Title: Cer 18:0;O3/25:1

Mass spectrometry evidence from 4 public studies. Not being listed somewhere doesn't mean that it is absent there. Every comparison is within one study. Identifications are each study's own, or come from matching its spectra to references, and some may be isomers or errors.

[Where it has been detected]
* skeletal muscle (Danio rerio) | 1 study
* MIA PaCa-2 cells (Homo sapiens) | 1 study
* epididymal adipose tissue (Mus musculus) | 1 study
* cerebral cortex (Mus musculus) | 1 study
* liver (Mus musculus) | 1 study
* skeletal muscle (Mus musculus) | 1 study

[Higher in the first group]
* aged (112 weeks) vs young (8 weeks) — femoral muscle of male C57BL/6J mice — 1.5× (n=5)